## nampt1 Nicotinamide phosphoribosyltransferase, Danio rerio

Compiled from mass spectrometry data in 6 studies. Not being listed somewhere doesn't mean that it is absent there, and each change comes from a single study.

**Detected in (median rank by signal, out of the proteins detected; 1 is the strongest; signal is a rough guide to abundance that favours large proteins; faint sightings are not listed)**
sperm | rank 510 of 4700 (1 study)
liver | rank 560 of 5200 (1 study)
heart | rank 270 of 1200 (1 study)
eye | rank 460 of 2700 (1 study)
PAC2 cells | rank 1200 of 6400 (1 study)
gastrointestinal tract | rank 700 of 1700 (1 study)